Arabidopsis thaliana Arginine--tRNA ligase, cytoplasmic (At1g66530)

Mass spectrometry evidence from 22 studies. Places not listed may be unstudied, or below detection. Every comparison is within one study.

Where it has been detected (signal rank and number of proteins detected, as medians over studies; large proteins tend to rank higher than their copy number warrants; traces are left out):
cultured cells	rank 1200 of 5100 (2 studies, 620 to 1700)
root	rank 1800 of 6600 (5 studies, 570 to 2500)
cell suspension culture	rank 1800 of 4800 (1 study)
seedling	rank 2000 of 5200 (8 studies, middle half 1800 to 2900)
leaf epidermis	rank 1900 of 3700 (1 study)
seed	rank 2900 of 7800 (1 study)
leaf epidermis (Arabidopsis thaliana with Fusarium graminearum)	rank 2100 of 3600 (1 study)
shoot	rank 2700 of 5200 (4 studies, 1900 to 3600)
whole plant	rank 3100 of 4900 (3 studies, 2100 to 6600)

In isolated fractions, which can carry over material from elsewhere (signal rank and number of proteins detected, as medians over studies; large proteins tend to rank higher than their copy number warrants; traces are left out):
cell suspension culture, soluble fraction	rank 1000 of 6000 (1 study)

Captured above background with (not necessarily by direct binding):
streptavidin pull-downs from roots of Arabidopsis thaliana seedlings fed biotin; CASP1-TurboID vs plasma membrane TurboID (SYP122): 5.5-fold (n=3)